Title: Proteins secreted into LB culture supernatant by wild-type Aeromonas jandaei DSM 7311 [1-197 of 1780]

Aeromonas jandaei is a Gram-negative bacterium from aquatic environments that can cause opportunistic infections in fish and humans. Wild-type cells were grown in LB broth at 30 °C for three hours after dilution to a standard density. The cell-free, filtered culture supernatant was then precipitated to collect the proteins the bacteria had released into the medium.

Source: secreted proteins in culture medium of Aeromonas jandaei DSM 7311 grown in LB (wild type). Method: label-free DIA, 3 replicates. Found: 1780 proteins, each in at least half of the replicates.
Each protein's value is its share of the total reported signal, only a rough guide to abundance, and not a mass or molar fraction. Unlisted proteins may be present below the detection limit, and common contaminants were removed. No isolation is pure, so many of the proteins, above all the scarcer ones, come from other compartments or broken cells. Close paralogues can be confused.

  hcp1 type_VI_secretion_system_effector_Hcp1 [250000 ppm]
  NZ_CP149571.1_prot_WP_167335509.1_1183_[ aerolysin_family_beta-barrel_pore-forming_toxin [160000 ppm]
  NZ_CP149571.1_prot_WP_042032805.1_270_[l fimbrial_protein [79000 ppm]
  gbpA N-acetylglucosamine-binding_protein_GbpA [34000 ppm]
  NZ_CP149571.1_prot_WE862_RS06550_1235_[l DUF3103_family_protein [23000 ppm]
  NZ_CP149571.1_prot_WP_042031493.1_3620_[ YopD_family_type_III_secretion_system_translocon_subunit [22000 ppm]
  NZ_CP149571.1_prot_WP_339058662.1_3623_[ virulence-associated_V_antigen [16000 ppm]
  NZ_CP149571.1_prot_WP_198493475.1_3976_[ type_VI_secretion_system_Vgr_family_protein [16000 ppm]
  aopB type_III_secretion_system_translocon_subunit_AopB [14000 ppm]
  NZ_CP149571.1_prot_WP_042032794.1_265_[l fimbrial_protein [8800 ppm]
  NZ_CP149571.1_prot_LapAj_4052_[locus_tag choice-of-anchor_K_domain-containing_protein,_retention_module-containing_protein [8600 ppm]
  NZ_CP149571.1_prot_WP_005302803.1_2212_[ cold-shock_protein [7900 ppm]
  NZ_CP149571.1_prot_WP_042032796.1_266_[l fimbrial_protein [7200 ppm]
  tuf elongation_factor_Tu [6100 ppm]
  NZ_CP149571.1_prot_WP_082035465.1_3603_[ patatin-like_phospholipase_family_protein [6000 ppm]
  NZ_CP149571.1_prot_WP_042031250.1_3373_[ DNA/RNA_non-specific_endonuclease [5800 ppm]
  NZ_CP149571.1_prot_WE862_RS13115_2508_[l type_VI_secretion_system_Vgr_family_protein [5700 ppm]
  NZ_CP149571.1_prot_WP_082035450.1_2692_[ chitinase [5200 ppm]
  NZ_CP149571.1_prot_WP_042029876.1_3962_[ glycoside_hydrolase_family_19_protein [5000 ppm]
  NZ_CP149571.1_prot_WP_042032752.1_832_[l VolA/Pla-1_family_phospholipase [4600 ppm]
  NZ_CP149571.1_prot_WP_042030805.1_3988_[ endonuclease/exonuclease/phosphatase_family_protein [4300 ppm]
  NZ_CP149571.1_prot_WP_225628403.1_2606_[ retention_module-containing_protein [4300 ppm]
  NZ_CP149571.1_prot_WP_042029875.1_3961_[ ExeM/NucH_family_extracellular_endonuclease [4100 ppm]
  gap type_I_glyceraldehyde-3-phosphate_dehydrogenase [3700 ppm]
  fusA elongation_factor_G [3400 ppm]
  NZ_CP149571.1_prot_WP_033114317.1_3359_[ peroxiredoxin_C [3300 ppm]
  fbaA class_II_fructose-bisphosphate_aldolase [3200 ppm]
  NZ_CP149571.1_prot_WP_042031032.1_2719_[ alpha-amylase_family_protein [3000 ppm]
  NZ_CP149571.1_prot_WP_042029566.1_678_[l hypothetical_protein [3000 ppm]
  NZ_CP149571.1_prot_WP_052448118.1_3641_[ anthrax_toxin_lethal_factor-related_metalloendopeptidase [2800 ppm]
  NZ_CP149571.1_prot_WP_042030066.1_3788_[ MalY/PatB_family_protein [2800 ppm]
  purB adenylosuccinate_lyase [2700 ppm]
  rplA 50S_ribosomal_protein_L1 [2600 ppm]
  ushA bifunctional_UDP-sugar_hydrolase/5'-nucleotidase_UshA [2500 ppm]
  NZ_CP149571.1_prot_WP_042031150.1_3253_[ type_VI_secretion_system_Vgr_family_protein [2500 ppm]
  NZ_CP149571.1_prot_WP_042033387.1_2290_[ porin [2500 ppm]
  NZ_CP149571.1_prot_WP_042031262.1_3386_[ NAD(P)-binding_protein [2400 ppm]
  NZ_CP149571.1_prot_WP_041210638.1_4093_[ phosphoglycerate_kinase [2400 ppm]
  metK methionine_adenosyltransferase [2300 ppm]
  NZ_CP149571.1_prot_WP_339058651.1_3347_[ ABC_transporter_substrate-binding_protein [2200 ppm]
  efp elongation_factor_P [2200 ppm]
  NZ_CP149571.1_prot_WP_033113166.1_3618_[ T3SS_regulon_translocated_regulator_ExsE_family_protein [2100 ppm]
  moaB molybdenum_cofactor_biosynthesis_protein_B [2000 ppm]
  NZ_CP149571.1_prot_WP_082035413.1_3974_[ murein_hydrolase_activator_EnvC_family_protein [2000 ppm]
  NZ_CP149571.1_prot_WP_041209469.1_897_[l thiol:disulfide_interchange_protein_DsbA/DsbL [2000 ppm]
  NZ_CP149571.1_prot_WP_042032279.1_1109_[ TAXI_family_TRAP_transporter_solute-binding_subunit [1900 ppm]
  NZ_CP149571.1_prot_WP_041209369.1_2422_[ L-arginine-binding_protein_AotJ [1900 ppm]
  rpsA 30S_ribosomal_protein_S1 [1900 ppm]
  NZ_CP149571.1_prot_WP_225628405.1_2510_[ RHS_repeat-associated_core_domain-containing_protein [1900 ppm]
  NZ_CP149571.1_prot_WP_033115676.1_683_[l BMP_family_lipoprotein [1800 ppm]
  NZ_CP149571.1_prot_WP_339058704.1_817_[l immunoglobulin-like_domain-containing_protein [1700 ppm]
  sodB superoxide_dismutase_ [1700 ppm]
  sctF type_III_secretion_system_needle_filament_subunit_SctF [1700 ppm]
  icd NADP-dependent_isocitrate_dehydrogenase [1600 ppm]
  NZ_CP149571.1_prot_WP_042029986.1_2398_[ serine_protease_chaperone [1600 ppm]
  rplL 50S_ribosomal_protein_L7/L12 [1600 ppm]
  rpsF 30S_ribosomal_protein_S6 [1600 ppm]
  mdh malate_dehydrogenase [1600 ppm]
  NZ_CP149571.1_prot_WE862_RS08825_1665_[l ABC_transporter_substrate-binding_protein [1500 ppm]
  azu azurin [1500 ppm]
  sucC ADP-forming_succinate--CoA_ligase_subunit_beta [1500 ppm]
  eno phosphopyruvate_hydratase [1500 ppm]
  NZ_CP149571.1_prot_WP_081849363.1_634_[l polyamine_ABC_transporter_substrate-binding_protein [1400 ppm]
  asp serine_protease_Asp [1400 ppm]
  NZ_CP149571.1_prot_WP_071910610.1_3145_[ RNA-binding_regulator [1300 ppm]
  rpsG 30S_ribosomal_protein_S7 [1300 ppm]
  hutZ heme_utilization_protein_HutZ [1300 ppm]
  NZ_CP149571.1_prot_WP_042030666.1_1418_[ M4_family_metallopeptidase [1300 ppm]
  map type_I_methionyl_aminopeptidase [1200 ppm]
  acpP acyl_carrier_protein [1200 ppm]
  sctW type_III_secretion_system_gatekeeper_subunit_SctW [1200 ppm]
  NZ_CP149571.1_prot_WP_156128770.1_1173_[ glucosidase_family_protein [1200 ppm]
  NZ_CP149571.1_prot_WP_042031939.1_917_[l aldehyde_dehydrogenase [1200 ppm]
  hupA nucleoid-associated_protein_HU-alpha [1200 ppm]
  NZ_CP149571.1_prot_WP_042031727.1_1563_[ phage_major_capsid_protein,_P2_family [1200 ppm]
  groL chaperonin_GroEL [1200 ppm]
  aceA isocitrate_lyase [1100 ppm]
  sctI type_III_secretion_system_inner_rod_subunit_SctI [1100 ppm]
  NZ_CP149571.1_prot_WP_339058627.1_2444_[ hypothetical_protein [1100 ppm]
  clpB ATP-dependent_chaperone_ClpB [1100 ppm]
  NZ_CP149571.1_prot_WP_042029567.1_679_[l bifunctional_2',3'-cyclic-nucleotide_2'-phosphodiesterase/3'-nucleotidase [1100 ppm]
  tsf translation_elongation_factor_Ts [1100 ppm]
  NZ_CP149571.1_prot_WP_042031187.1_3297_[ MBL_fold_metallo-hydrolase [1100 ppm]
  dnaK molecular_chaperone_DnaK [1000 ppm]
  malE maltose/maltodextrin_ABC_transporter_substrate-binding_protein_MalE [1000 ppm]
  rpmF 50S_ribosomal_protein_L32 [1000 ppm]
  rplK 50S_ribosomal_protein_L11 [980 ppm]
  pckA phosphoenolpyruvate_carboxykinase_(ATP) [980 ppm]
  rpsM 30S_ribosomal_protein_S13 [970 ppm]
  NZ_CP149571.1_prot_WP_033115252.1_769_[l amino_acid_ABC_transporter_substrate-binding_protein [970 ppm]
  gcvH glycine_cleavage_system_protein_GcvH [960 ppm]
  NZ_CP149571.1_prot_WP_339058683.1_96_[lo YtfJ_family_protein [950 ppm]
  NZ_CP149571.1_prot_WP_225628350.1_3634_[ type_III_secretion_system_needle_length_determinant [950 ppm]
  NZ_CP149571.1_prot_WP_033116137.1_2577_[ citrate_synthase [950 ppm]
  argH argininosuccinate_lyase [940 ppm]
  NZ_CP149571.1_prot_WP_005307997.1_555_[l DNA-directed_RNA_polymerase_subunit_alpha [930 ppm]
  NZ_CP149571.1_prot_WP_082035511.1_816_[l cadherin-like_domain-containing_protein [930 ppm]
  hpf ribosome_hibernation-promoting_factor,_HPF/YfiA_family [930 ppm]
  NZ_CP149571.1_prot_WP_042032460.1_2080_[ YcgJ_family_protein [920 ppm]
  glpK glycerol_kinase_GlpK [920 ppm]
  gcvP aminomethyl-transferring_glycine_dehydrogenase [920 ppm]
  ppa inorganic_diphosphatase [910 ppm]
  trxA thioredoxin_TrxA [910 ppm]
  NZ_CP149571.1_prot_WP_042032759.1_839_[l branched-chain_amino_acid_ABC_transporter_substrate-binding_protein [890 ppm]
  rpmG 50S_ribosomal_protein_L33 [880 ppm]
  lpdA dihydrolipoyl_dehydrogenase [870 ppm]
  aceE pyruvate_dehydrogenase_(acetyl-transferring),_homodimeric_type [860 ppm]
  NZ_CP149571.1_prot_WP_339058625.1_2428_[ homogentisate_1,2-dioxygenase [860 ppm]
  NZ_CP149571.1_prot_WP_005309514.1_1441_[ co-chaperone_GroES [850 ppm]
  NZ_CP149571.1_prot_WP_040065015.1_1484_[ acetate_kinase [850 ppm]
  NZ_CP149571.1_prot_WP_042032797.1_267_[l fimbrial_biogenesis_chaperone [830 ppm]
  NZ_CP149571.1_prot_WP_033115038.1_3443_[ Lpp/OprI_family_alanine-zipper_lipoprotein [830 ppm]
  ndk nucleoside-diphosphate_kinase [820 ppm]
  frr ribosome_recycling_factor [810 ppm]
  rpsI 30S_ribosomal_protein_S9 [800 ppm]
  NZ_CP149571.1_prot_WP_033114966.1_1034_[ RidA_family_protein [800 ppm]
  purF amidophosphoribosyltransferase [790 ppm]
  NZ_CP149571.1_prot_WP_339058661.1_3608_[ YopR_family_T3SS_polymerization_control_protein [790 ppm]
  tpiA triose-phosphate_isomerase [790 ppm]
  rpsR 30S_ribosomal_protein_S18 [770 ppm]
  NZ_CP149571.1_prot_WP_042030227.1_1750_[ nucleoside-specific_channel-forming_Tsx_family_protein [760 ppm]
  rpoB DNA-directed_RNA_polymerase_subunit_beta [750 ppm]
  hupB nucleoid-associated_protein_HU-beta [750 ppm]
  rpsH 30S_ribosomal_protein_S8 [750 ppm]
  NZ_CP149571.1_prot_WP_042032995.1_1947_[ OmpA_family_protein [750 ppm]
  cysK cysteine_synthase_A [750 ppm]
  tpx thiol_peroxidase [750 ppm]
  NZ_CP149571.1_prot_WE862_RS01440_272_[lo collagenase [740 ppm]
  NZ_CP149571.1_prot_WP_033115052.1_171_[l chemotaxis_protein_CheX [740 ppm]
  rplJ 50S_ribosomal_protein_L10 [740 ppm]
  NZ_CP149571.1_prot_WP_198493518.1_1748_[ peptidylprolyl_isomerase [730 ppm]
  NZ_CP149571.1_prot_WP_042032312.1_3108_[ AcvB/VirJ_family_lysyl-phosphatidylglycerol_hydrolase [720 ppm]
  rplQ 50S_ribosomal_protein_L17 [720 ppm]
  cspE transcription_antiterminator/RNA_stability_regulator_CspE [720 ppm]
  rplF 50S_ribosomal_protein_L6 [700 ppm]
  NZ_CP149571.1_prot_WP_041210025.1_3833_[ aspartate_aminotransferase_family_protein [670 ppm]
  rpsC 30S_ribosomal_protein_S3 [670 ppm]
  rplY 50S_ribosomal_protein_L25 [670 ppm]
  NZ_CP149571.1_prot_WP_042032588.1_162_[l copper_chaperone_PCu(A)C [660 ppm]
  lysS lysine--tRNA_ligase [660 ppm]
  NZ_CP149571.1_prot_WP_082035457.1_3251_[ phospholipase_effector_Tle1_domain-containing_protein [660 ppm]
  deoD purine-nucleoside_phosphorylase [660 ppm]
  dhaK dihydroxyacetone_kinase_subunit_DhaK [650 ppm]
  purL phosphoribosylformylglycinamidine_synthase [650 ppm]
  sucD succinate--CoA_ligase_subunit_alpha [650 ppm]
  rplX 50S_ribosomal_protein_L24 [640 ppm]
  NZ_CP149571.1_prot_WP_033115111.1_161_[l TIGR04219_family_outer_membrane_beta-barrel_protein [640 ppm]
  NZ_CP149571.1_prot_WP_033115749.1_1930_[ BamJ_family_beta-barrel-assembly_machinery_protein [630 ppm]
  rplI 50S_ribosomal_protein_L9 [630 ppm]
  rplS 50S_ribosomal_protein_L19 [620 ppm]
  NZ_CP149571.1_prot_WP_042033013.1_1959_[ M28_family_metallopeptidase [620 ppm]
  NZ_CP149571.1_prot_WE862_RS00995_183_[lo SGNH/GDSL_hydrolase_family_protein [610 ppm]
  acnB bifunctional_aconitate_hydratase_2/2-methylisocitrate_dehydratase [610 ppm]
  NZ_CP149571.1_prot_WP_198493562.1_269_[l hypothetical_protein [610 ppm]
  pnp polyribonucleotide_nucleotidyltransferase [610 ppm]
  rraA ribonuclease_E_activity_regulator_RraA [600 ppm]
  hppD 4-hydroxyphenylpyruvate_dioxygenase [600 ppm]
  rplE 50S_ribosomal_protein_L5 [590 ppm]
  arnA bifunctional_UDP-4-amino-4-deoxy-L-arabinose_formyltransferase/UDP-glucuronic_acid_oxidase_ArnA [580 ppm]
  rpsD 30S_ribosomal_protein_S4 [580 ppm]
  rplN 50S_ribosomal_protein_L14 [580 ppm]
  NZ_CP149571.1_prot_WP_005297820.1_1598_[ cold-shock_protein [580 ppm]
  fabG 3-oxoacyl-ACP_reductase_FabG [580 ppm]
  NZ_CP149571.1_prot_WP_042031631.1_3729_[ substrate-binding_periplasmic_protein [570 ppm]
  NZ_CP149571.1_prot_WP_143241803.1_1328_[ Fe(3+)_ABC_transporter_substrate-binding_protein [570 ppm]
  rpsS 30S_ribosomal_protein_S19 [560 ppm]
  NZ_CP149571.1_prot_WP_005347855.1_1843_[ PliI_family_lysozyme_inhibitor_of_I-type_lysozyme [560 ppm]
  serS serine--tRNA_ligase [560 ppm]
  aceF pyruvate_dehydrogenase_complex_dihydrolipoyllysine-residue_acetyltransferase [550 ppm]
  sspA stringent_starvation_protein_SspA [550 ppm]
  adk adenylate_kinase [540 ppm]
  rbsB ribose_ABC_transporter_substrate-binding_protein_RbsB [540 ppm]
  NZ_CP149571.1_prot_WP_339058628.1_2445_[ putative_pterin-binding_protein [530 ppm]
  rplR 50S_ribosomal_protein_L18 [530 ppm]
  NZ_CP149571.1_prot_WP_042032199.1_1218_[ glycerol_dehydrogenase [530 ppm]
  NZ_CP149571.1_prot_WP_339058687.1_184_[l YgiW/YdeI_family_stress_tolerance_OB_fold_protein [530 ppm]
  aceB malate_synthase_A [520 ppm]
  NZ_CP149571.1_prot_WP_042030964.1_2808_[ bifunctional_2-methylcitrate_dehydratase/aconitate_hydratase [510 ppm]
  rplV 50S_ribosomal_protein_L22 [510 ppm]
  rpsQ 30S_ribosomal_protein_S17 [500 ppm]
  NZ_CP149571.1_prot_WP_042029958.1_2429_[ fumarylacetoacetate_hydrolase_family_protein [500 ppm]
  NZ_CP149571.1_prot_WP_005348028.1_3891_[ nitroreductase_family_protein [500 ppm]
  rpoC DNA-directed_RNA_polymerase_subunit_beta' [490 ppm]
  rpsE 30S_ribosomal_protein_S5 [490 ppm]
  glnA glutamate--ammonia_ligase [490 ppm]
  tkt transketolase [480 ppm]
  NZ_CP149571.1_prot_WP_269780156.1_3963_[ M66_family_metalloprotease [470 ppm]
  tal transaldolase [470 ppm]
  NZ_CP149571.1_prot_WP_198493528.1_1544_[ phage_tail_sheath_protein [470 ppm]
  NZ_CP149571.1_prot_WP_042033528.1_3149_[ transporter_substrate-binding_domain-containing_protein [470 ppm]
  NZ_CP149571.1_prot_WP_042031916.1_950_[l c-type_cytochrome [460 ppm]
  NZ_CP149571.1_prot_WP_033112529.1_1181_[ hypothetical_protein [460 ppm]
  NZ_CP149571.1_prot_WP_041209892.1_2288_[ YccT_family_protein [460 ppm]
  pta phosphate_acetyltransferase [460 ppm]
  NZ_CP149571.1_prot_WP_042032328.1_3076_[ hypothetical_protein [460 ppm]
  NZ_CP149571.1_prot_WP_042029887.1_3975_[ hypothetical_protein [460 ppm]
  rpsP 30S_ribosomal_protein_S16 [450 ppm]

The most abundant proteins are characteristic secreted virulence factors: the type VI secretion tube protein Hcp1 and several VgrG proteins, the type III translocon components AopB, a YopD-family protein and V antigen, an aerolysin-family pore-forming toxin, and fimbrial subunits. Chitin-related enzymes such as GbpA, a chitinase and a family 19 glycoside hydrolase, along with extracellular nucleases and phospholipases, are also prominent. Cytoplasmic proteins such as elongation factor Tu, GAPDH and ribosomal proteins also appear, which probably reflects some cell lysis during culture.